# Saccharomyces cerevisiae GIC1, GTPase-interacting component 1 [P38785]

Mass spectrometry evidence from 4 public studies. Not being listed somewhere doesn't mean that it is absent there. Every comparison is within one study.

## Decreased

- 2 h glycerol at 37°C vs glucose, wild type, in Saccharomyces cerevisiae BY4741 cells: 4.3-fold (n=4)
- desiccated and rehydrated soluble fraction vs total lysate, in clarified lysate of Saccharomyces cerevisiae BY4742 cells from log-phase culture: 1.8-fold (n=3)

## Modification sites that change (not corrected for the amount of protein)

- S158 phosphorylation (P38785): nitrogen starvation vs exponential growth, wild type, in Saccharomyces cerevisiae wild-type cells grown in synthetic dextrose complete medium: 2.5-fold lower (n=6)
- S173 phosphorylation (P38785): rapamycin for 1 h vs untreated, in npr1 deletion cells, in Saccharomyces cerevisiae cells grown in synthetic dextrose complete medium: 1.7-fold lower (n=3)
- S173 phosphorylation (P38785): nitrogen starvation vs exponential growth, wild type, in Saccharomyces cerevisiae wild-type cells grown in synthetic dextrose complete medium: 2.1-fold lower (n=6)
- S176 phosphorylation (P38785): nitrogen starvation vs exponential growth, wild type, in Saccharomyces cerevisiae wild-type cells grown in synthetic dextrose complete medium: 2.6-fold lower (n=6)
- S253 phosphorylation (P38785): nitrogen starvation vs exponential growth, wild type, in Saccharomyces cerevisiae wild-type cells grown in synthetic dextrose complete medium: 1.9-fold lower (n=6)
- S258 phosphorylation (P38785): nitrogen starvation vs exponential growth, wild type, in Saccharomyces cerevisiae wild-type cells grown in synthetic dextrose complete medium: 1.7-fold lower (n=6)
- S306 phosphorylation (P38785): nitrogen starvation vs exponential growth, wild type, in Saccharomyces cerevisiae wild-type cells grown in synthetic dextrose complete medium: 3.5-fold lower (n=6)
- T310 phosphorylation (P38785): nitrogen starvation vs exponential growth, wild type, in Saccharomyces cerevisiae wild-type cells grown in synthetic dextrose complete medium: 3.1-fold lower (n=6)